ANKS4B Ankyrin repeat and SAM domain-containing protein 4B, Sus scrofa [F1RPC7]

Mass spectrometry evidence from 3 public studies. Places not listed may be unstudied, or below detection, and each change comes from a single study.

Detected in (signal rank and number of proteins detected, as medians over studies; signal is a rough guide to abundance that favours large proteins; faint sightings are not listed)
jejunum; #1000 of 3500 (1 study)
duodenum; #1100 of 3500 (1 study)
ileum; #1300 of 3300 (1 study)
kidney; #1900 of 3300 (1 study)
liver; #2500 of 5600 (1 study)
proximal colon; #2300 of 3500 (1 study)